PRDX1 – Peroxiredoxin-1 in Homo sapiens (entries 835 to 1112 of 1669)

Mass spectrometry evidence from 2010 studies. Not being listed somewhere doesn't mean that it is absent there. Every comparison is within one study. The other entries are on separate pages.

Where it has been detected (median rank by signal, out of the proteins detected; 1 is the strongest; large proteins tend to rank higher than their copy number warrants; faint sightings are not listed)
• BJ fibroblasts; rank 150 of 2500 (1 study)
• skeletal muscle fibers; rank 140 of 2200 (7 studies, 63 to 240)
• WM-266-4 cells; rank 150 of 2500 (1 study)
• gingiva; rank 120 of 1400 (1 study)
• lymph node perfusate; rank 120 of 1500 (1 study)
• telencephalic organoids; rank 240 of 5900 (1 study)
• medulla-derived Silk-Ovarioids; rank 77 of 580 (1 study)
• vertebra bone marrow; rank 240 of 5400 (1 study)
• 1BR3-hTERT cells; rank 280 of 7400 (1 study)
• CHP-212 cells; rank 140 of 1900 (1 study)
• articular cartilage; rank 82 of 630 (3 studies, 50 to 100)
• AML blasts; rank 250 of 5800 (2 studies, 140 to 370)
• cervix; rank 72 of 460 (1 study)
• skull bone marrow; rank 220 of 4300 (1 study)
• SCC-25 cells; rank 190 of 3300 (1 study)
• astrocytes (Homo sapiens with Human immunodeficiency virus 1 with Severe acute respiratory syndrome coronavirus 2); rank 250 of 5600 (1 study)
• ventricular zone; rank 170 of 2600 (1 study)
• MSTO-211H spheroids; rank 67 of 360 (1 study)
• 1411H cells; rank 160 of 2100 (1 study)
• endothelial cells; rank 180 of 2700 (2 studies, 16 to 350)
• OCI cells; rank 190 of 2900 (1 study)
• urothelial tumoroids; rank 230 of 3800 (1 study)
• SW1710 cells; rank 180 of 2500 (1 study)
• lymphoblastoid cells; rank 220 of 3600 (2 studies, 150 to 290)
• urothelial tumor cells; rank 230 of 3700 (1 study)
• jejunum; rank 48 of 160 (1 study)
• HFFF-TERT fibroblasts (Homo sapiens with human cytomegalovirus); rank 280 of 5800 (1 study)
• MCF7-TR cells; rank 130 of 1300 (1 study)
• blood; rank 120 of 950 (3 studies, 77 to 270)
• mitral valve; rank 160 of 1900 (2 studies, 110 to 220)
• mural thrombus; rank 160 of 1700 (1 study)
• intervertebral disc (Homo sapiens with Mycobacterium tuberculosis); rank 140 of 1400 (1 study)
• muscle-tendon tissue; rank 220 of 3000 (1 study)
• lens; rank 120 of 880 (2 studies, 110 to 130)
• type 2 skeletal muscle fibers; rank 170 of 1900 (1 study)
• left ventricle myocardium; rank 200 of 2700 (3 studies, 160 to 230)
• platelets; rank 220 of 3100 (7 studies, 100 to 250)
• oocytes; rank 170 of 1900 (1 study)
• C-28/I2 cells; rank 250 of 3800 (1 study)
• exocrine pancreas; rank 310 of 5800 (2 studies, 210 to 400)
• type 1 skeletal muscle fibers; rank 180 of 1900 (1 study)
• MOLT-16 cells; rank 240 of 3400 (1 study)
• osteosarcoma cells; rank 340 of 7100 (1 study)
• iris; rank 220 of 2800 (1 study)
• sural nerve; rank 130 of 920 (1 study)
• NP/inner annulus fibrosus; rank 130 of 990 (1 study)
• articular cartilage middle zone; rank 45 of 110 (1 study)
• MDA-MB-231-LM2 cells; rank 320 of 5600 (1 study)
• inner annulus fibrosus; rank 140 of 970 (1 study)
• intermediate monocytes; rank 290 of 4100 (1 study)
• temporal cortex; rank 310 of 4800 (2 studies, 250 to 370)
• NCI-H929 cells; rank 410 of 8500 (1 study)
• coronary artery; rank 130 of 880 (1 study)
• TIG-3 cells; rank 370 of 6700 (1 study)
• premotor cortex; rank 280 of 3700 (1 study)
• hematopoietic stem cells; rank 270 of 3500 (1 study)
• blood platelets; rank 240 of 2600 (4 studies, 200 to 780)
• cortex-derived Silk-Ovarioids; rank 110 of 580 (1 study)
• nucleus pulposus; rank 140 of 830 (1 study)
• articular cartilage deep zone; rank 47 of 99 (1 study)
• sputum; rank 150 of 960 (5 studies, 110 to 370)
• breast milk; rank 100 of 460 (1 study)
• adrenal medulla; rank 240 of 2400 (1 study)
• iPSC-derived neural cells; rank 460 of 8300 (1 study)
• myospheres; rank 250 of 2500 (1 study)
• kidney stone; rank 110 of 400 (1 study)
• iPSC-derived neuronal cells; rank 460 of 7600 (1 study)
• iPSC-derived cortical neurons; rank 390 of 5500 (2 studies, 100 to 690)
• uterosacral ligament; rank 160 of 870 (1 study)
• saliva; rank 120 of 530 (16 studies, middle half 79 to 170)
• outer foreskin; rank 140 of 600 (1 study)
• VM-Cub-1 cells; rank 270 of 2400 (1 study)
• peripheral nerve; rank 120 of 450 (1 study)
• chorionic villi; rank 190 of 1100 (2 studies, 82 to 300)
• inner foreskin; rank 140 of 580 (1 study)
• peritoneum; rank 100 of 320 (1 study)
• entorhinal cortex; rank 410 of 4800 (1 study)
• fibroblasts (Homo sapiens with Human betaherpesvirus 5); rank 490 of 6900 (1 study)
• vestibular schwannoma; rank 140 of 530 (1 study)
• decidua; rank 260 of 1900 (1 study)
• articular cartilage superficial zone; rank 66 of 120 (1 study)
• drain fluid; rank 230 of 1500 (1 study)
• giant cell tumor of bone cells; rank 520 of 7000 (1 study)
• vertebral bone; rank 120 of 360 (1 study)
• palmar fascia; rank 79 of 160 (1 study)
• acute myeloid leukemia cells; rank 410 of 4300 (1 study)
• chorionic villus; rank 170 of 680 (1 study)
• 3D bone model; rank 380 of 3300 (1 study)
• osteoblasts; rank 560 of 7100 (1 study)
• midbrain organoids; rank 440 of 4400 (2 studies, 330 to 560)
• lung fibroblasts on scaffold; rank 140 of 390 (1 study)
• follicular fluid; rank 220 of 980 (1 study)
• intracellular in epithelial cells (Pseudomonas aeruginosa with Homo sapiens); rank 480 of 4200 (1 study)
• infected red blood cells (Plasmodium falciparum with Homo sapiens); rank 330 of 1900 (1 study)
• wound fluid; rank 210 of 750 (1 study)
• exhaled breath condensate (Homo sapiens with Mycobacterium tuberculosis); rank 120 of 240 (1 study)
• intervertebral disc; rank 300 of 1400 (1 study)
• SCC13 cells; rank 540 of 4400 (1 study)
• lymph; rank 130 of 250 (1 study)
• bronchoalveolar lavage fluid (Homo sapiens with Severe acute respiratory syndrome coronavirus 2); rank 220 of 720 (1 study)
• leukocytes; rank 250 of 880 (1 study)
• surgical drain fluid; rank 360 of 1700 (1 study)
• glioblastoma stem cells; rank 480 of 2900 (2 studies, 50 to 910)
• mammary gland; rank 270 of 950 (1 study)
• dental plaque (microbial community with Homo sapiens); rank 440 of 2500 (1 study)
• skeletal muscle interstitial fluid; rank 180 of 380 (1 study)
• neutrophils; rank 490 of 2900 (5 studies, 260 to 1200)
• CA1 region of hippocampus; rank 680 of 5300 (1 study)
• amniotic fluid cells; rank 410 of 1800 (3 studies, 55 to 560)
• urine; rank 320 of 1000 (12 studies, middle half 230 to 450)
• vitreous humor; rank 250 of 600 (4 studies, 78 to 350)
• aqueous humor; rank 290 of 740 (6 studies, 160 to 440)
• blood neutrophils; rank 660 of 3500 (10 studies, middle half 490 to 800)
• hair shaft; rank 240 of 440 (2 studies, 210 to 280)
• blood serum; rank 250 of 450 (7 studies, 87 to 680)
• iPSC-derived cardioids; rank 810 of 4600 (1 study)
• lens capsule; rank 330 of 680 (2 studies, 170 to 480)
• blood plasma; rank 300 of 520 (15 studies, middle half 220 to 330)
• cerebrospinal fluid; rank 420 of 960 (18 studies, middle half 290 to 520)
• UPMM2 cells; rank 740 of 3000 (1 study)
• HFF cells infected with parasites (Toxoplasma gondii with Homo sapiens); rank 870 of 4000 (1 study)
• N/TERT-1 keratinocytes; rank 1200 of 6900 (1 study)
• UPMM3 cells; rank 920 of 3200 (1 study)
• bone marrow-derived mesenchymal stromal cells; rank 420 of 650 (1 study)
• HBLAK cells; rank 830 of 2400 (1 study)
• vertebral bone marrow; rank 480 of 760 (1 study)
• low-density neutrophils; rank 1100 of 3200 (1 study)
• perirhinal cortex; rank 1400 of 4900 (1 study)
• municipal wastewater influent (microbial community with Homo sapiens); rank 2700 of 9000 (1 study)

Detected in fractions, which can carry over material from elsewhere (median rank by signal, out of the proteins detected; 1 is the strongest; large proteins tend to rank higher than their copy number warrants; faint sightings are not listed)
• OE21 cells, culture medium; rank 2 of 1200 (1 study)
• COLO 205 cells, culture medium; rank 5 of 2200 (1 study)
• BLaER1 cells, chromatin; rank 8 of 4800 (1 study)
• HCT116 cells, culture medium; rank 6 of 2400 (2 studies, 5 to 8)
• KE-37 cells, centrosomes; rank 8 of 3000 (1 study)
• KG-1a cells, SMA-resistant membranes; rank 9 of 2700 (1 study)
• HEK293F cells, cytosol; rank 10 of 2900 (1 study)
• HD-MB03 cells, nucleus; rank 9 of 2200 (1 study)
• HEK293 cells, soluble fraction; rank 15 of 4300 (1 study)
• U2OS cells, mitochondrial membranes; rank 15 of 3600 (1 study)
• LoVo cells, culture medium; rank 12 of 2100 (1 study)
• MDS-L cells, nucleus; rank 15 of 2400 (1 study)
• engineered vascular tissue, soluble extract; rank 29 of 8100 (1 study)
• T128 cells, cell surface; rank 18 of 2800 (1 study)
• HEK293F cells, cytoplasm; rank 26 of 5700 (1 study)
• HT-29 cells, culture medium; rank 16 of 2200 (1 study)
• spinal cord, synaptoneurosomes; rank 27 of 5500 (1 study)
• brain microvascular endothelial cells, culture medium; rank 15 of 1700 (1 study)
• JEG-3 cells, extracellular vesicles (Homo sapiens with Zika virus); rank 15 of 1600 (1 study)
• SW480 cells, culture medium; rank 24 of 3700 (2 studies, 15 to 32)
• breast cancer cell lines, culture medium; rank 15 of 1500 (1 study)
• monocyte-derived macrophages, cell surface; rank 12 of 890 (1 study)
• cancer-associated myofibroblasts, culture medium; rank 13 of 1000 (1 study)
• Caco-2 cells, culture medium; rank 19 of 2100 (2 studies, 17 to 21)
• naive pluripotent stem cells, chromatin; rank 32 of 5600 (1 study)
• foreskin fibroblasts, cytoplasm; rank 33 of 5900 (1 study)
• MDA-MB-231 cells, cytosol; rank 29 of 4200 (1 study)
• MIA PaCa-2 cells, soluble fraction; rank 20 of 2000 (1 study)
• iPSC-derived cardiomyocytes, culture medium; rank 18 of 1500 (1 study)
• myotubes, culture medium; rank 23 of 2500 (1 study)
• LS1034 cells, culture medium; rank 36 of 5700 (1 study)
• induced pluripotent stem cells, culture medium; rank 19 of 1600 (1 study)
• pancreatic ductal adenocarcinoma cells, secretome; rank 27 of 3100 (1 study)
• apoptotic bodies, extracellular vesicles; rank 24 of 2200 (1 study)
• seminal plasma, extracellular vesicles; rank 24 of 2200 (1 study)
• activated naive B cells, cytoplasm; rank 12 of 560 (1 study)
• brain, total lysate; rank 17 of 1100 (1 study)
• fetal cortex cerebroids, cellular CHAPS-soluble fraction; rank 27 of 2700 (1 study)
• TOM-1 cells, cell surface; rank 25 of 2300 (1 study)
• pancreatic cells, culture medium; rank 10 of 370 (1 study)
• MEG-01 cells, secretome; rank 26 of 2300 (1 study)
• IMR-5 cells, plasma membrane; rank 38 of 4500 (1 study)
• BxPC-3 cells, culture medium; rank 29 of 2600 (1 study)
• HIPEC cells, extracellular vesicles; rank 28 of 2200 (1 study)
• 1411H cells, culture medium; rank 19 of 990 (1 study)
• substantia nigra, neuromelanin granules; rank 26 of 1800 (1 study)
• HT-29 cells, extracellular vesicles; rank 30 of 2300 (1 study)
• 16HBE14o- cells, microvesicles; rank 39 of 3800 (1 study)
• NGP cells, plasma membrane; rank 47 of 5500 (1 study)
• kidney organoids, cellular fraction; rank 41 of 4100 (1 study)
• SUP-B15 cells, cell surface; rank 32 of 2300 (1 study)
• A549 cells, culture medium; rank 25 of 1400 (3 studies, 19 to 41)
• lung, soluble fraction; rank 32 of 2300 (1 study)
• HIPEC cells, extracellular vesicles (Homo sapiens with Human betaherpesvirus 5); rank 32 of 2300 (1 study)
• MIA PaCa-2 cells, culture medium; rank 34 of 2500 (3 studies, 28 to 37)
• prostate cancer cells, culture medium; rank 40 of 3600 (2 studies, 22 to 59)
• HUVEC, culture medium; rank 38 of 3100 (1 study)
• monocyte-derived macrophages, culture medium; rank 21 of 930 (1 study)
• MCF7 cells, cytosol; rank 20 of 810 (1 study)
• A549 cells, early endosomes (Homo sapiens with Influenza A virus); rank 61 of 7400 (1 study)
• U937 cells, culture medium; rank 33 of 2100 (1 study)
• NCCIT cells, membranes; rank 43 of 3400 (1 study)
• brain microvascular endothelial cells, extracellular vesicles; rank 29 of 1500 (3 studies, 19 to 48)
• U2OS cells, nucleus; rank 41 of 3100 (1 study)
• T98G cells, culture medium; rank 16 of 450 (1 study)
• 16HBE14o- cells, microvesicles (Homo sapiens with Mycobacteroides abscessus); rank 51 of 4500 (1 study)
• tumoroids, culture medium; rank 21 of 760 (1 study)
• NCI-H2081 cells, culture medium; rank 29 of 1400 (1 study)
• MHCC97L cells, culture medium; rank 26 of 1100 (1 study)
• A549 cells, late endosomes (Homo sapiens with Influenza A virus); rank 67 of 7200 (1 study)
• SiHa cells, cytoplasm; rank 37 of 2200 (1 study)
• iPSC-derived astrocytes, culture medium; rank 45 of 3100 (1 study)
• iPSC-derived astrocytes, extracellular vesicles; rank 49 of 3600 (1 study)
• neuroblastoma tumoroids, culture medium; rank 29 of 1200 (1 study)
• engineered vascular tissue, ECM-enriched extract (guanidine); rank 74 of 7800 (1 study)
• HepG2 cells, culture medium; rank 29 of 1100 (1 study)
• pancreatic cancer cell lines, cell surface; rank 52 of 3600 (1 study)
• U2OS cells, mitochondria-enriched membranes; rank 56 of 3900 (1 study)
• lung cancer cell lines, culture medium; rank 60 of 4100 (1 study)
• liver, S9 fraction; rank 28 of 850 (1 study)
• C-33 A cells, cytoplasm; rank 46 of 2300 (1 study)
• HEK293F cells, microsomes; rank 58 of 3500 (1 study)
• A431 cells, culture medium; rank 33 of 1100 (1 study)
• NBL-S cells, plasma membrane; rank 69 of 4800 (1 study)
• iPSC-derived astrocytes, extracellular vesicles (Homo sapiens with JC polyomavirus); rank 60 of 3600 (1 study)
• NALM-6 cells, SMA-resistant membranes; rank 24 of 580 (1 study)
• JEG-3 cells, extracellular vesicles; rank 41 of 1600 (1 study)
• glioblastoma cells, culture medium; rank 49 of 2300 (2 studies, 39 to 59)
• frontal cortex, aggregate-depleted supernatant; rank 40 of 1500 (1 study)
• Huh7 cells, culture medium; rank 39 of 1400 (1 study)
• HCT116 cells, mitochondria; rank 54 of 2700 (1 study)
• amniotic epithelial cells, culture medium; rank 31 of 890 (1 study)
• circulating angiogenic cells, culture medium; rank 35 of 1100 (1 study)
• LAPC-4 cells, extracellular vesicles; rank 80 of 5600 (1 study)
• MCF-7 cells, culture medium; rank 26 of 580 (1 study)
• SH-SY5Y cells, plasma membrane; rank 74 of 4600 (1 study)
• frontal cortex, high-speed pellet; rank 37 of 1100 (1 study)
• white matter, extracellular vesicles; rank 67 of 3500 (1 study)
• U2OS cells, SDS-insoluble fraction; rank 36 of 1000 (1 study)
• iPSC-derived motor neurons, synaptosomes; rank 66 of 3300 (1 study)
• HEK293T cells, gel filtration complex fractions; rank 45 of 1500 (1 study)
• LoVo cells, extracellular vesicles; rank 51 of 2000 (1 study)
• umbilical vein endothelial cells, mitochondria; rank 62 of 2900 (1 study)
• A549 cells, cytosol (Homo sapiens with Influenza A virus); rank 18 of 240 (1 study)
• BEAS-2B cells, cytoplasm; rank 72 of 3800 (1 study)
• OVCAR-8 cells, cell surface; rank 43 of 1300 (1 study)
• LN-18 cells, culture medium; rank 27 of 510 (1 study)
• trophectoderm stem cells, cell surface; rank 38 of 1000 (1 study)
• HNSCC cell lines, culture medium; rank 66 of 3000 (1 study)
• N/TERT keratinocytes, cell surface; rank 65 of 2800 (1 study)
• red blood cells, membranes; rank 34 of 770 (2 studies, 28 to 40)
• HEK293T cells, microsomes; rank 98 of 6400 (1 study)
• LN-308 cells, culture medium; rank 40 of 1100 (1 study)
• HCT116 cells, cytoplasm; rank 68 of 3000 (2 studies, 31 to 100)
• red blood cells, membrane vesicles; rank 25 of 410 (1 study)
• pancreatic stellate cells, culture medium; rank 57 of 2100 (1 study)
• BJ fibroblasts, protein aggregates; rank 49 of 1500 (1 study)
• MIA PaCa-2 cells, membranes; rank 61 of 2300 (1 study)
• Kelly cells, plasma membrane; rank 74 of 3400 (1 study)
• DOK cells, migrasomes; rank 61 of 2300 (1 study)
• appendix, lysosome-enriched fraction; rank 60 of 2100 (1 study)
• A549 cells, cytosol; rank 19 of 210 (1 study)
• nasal epithelial cells, mucus; rank 84 of 4000 (1 study)
• LNCaP cells, extracellular vesicles; rank 83 of 3800 (1 study)
• Expi293F cells, extracellular vesicles; rank 72 of 2900 (1 study)
• K562 cells, SMA-resistant membranes; rank 36 of 710 (1 study)
• umbilical vein endothelial cells, mitochondria (Homo sapiens with Acinetobacter baumannii); rank 69 of 2600 (1 study)
• HEK293 cells, nucleoplasm; rank 84 of 3700 (2 studies, 63 to 100)
• HEK293T cells, lysosomes; rank 72 of 2700 (1 study)
• amniotic mesenchymal stem cells, culture medium; rank 43 of 970 (1 study)
• pancreatic cancer stem cells, culture medium; rank 52 of 1400 (1 study)
• N/TERT keratinocytes, culture medium; rank 38 of 740 (1 study)
• HEK293F cells, sucrose cushion pellet; rank 63 of 2000 (1 study)
• MCF10A cells, extracellular vesicles; rank 45 of 1000 (3 studies, 43 to 84)
• MCF7 cells, nucleus; rank 44 of 980 (1 study)
• PANC-1 cells, culture medium; rank 57 of 1600 (3 studies, 53 to 72)
• HL-60 cells, SMA-resistant membranes; rank 53 of 1400 (1 study)
• HUVEC, extracellular vesicles (Homo sapiens with Zika virus); rank 37 of 660 (1 study)
• HCT116 cells, membranes; rank 80 of 3100 (2 studies, 17 to 140)
• spinal cord, insoluble fraction; rank 38 of 690 (1 study)
• trophectoderm stem cells, extracellular vesicles; rank 69 of 2300 (1 study)
• kidney organoids, extracellular matrix; rank 88 of 3500 (1 study)
• pancreatic cancer cells, culture medium; rank 54 of 1300 (1 study)
• bronchial epithelial cells, mucus; rank 94 of 4000 (1 study)
• liver, RIPA-soluble fraction; rank 71 of 2200 (1 study)
• H3255 cells, culture medium; rank 44 of 840 (1 study)
• BV-173 cells, cell surface; rank 77 of 2500 (1 study)
• SUIT-2 cells, culture medium; rank 67 of 1900 (1 study)
• pancreatic cancer cell lines, culture medium; rank 84 of 2900 (2 studies, 75 to 94)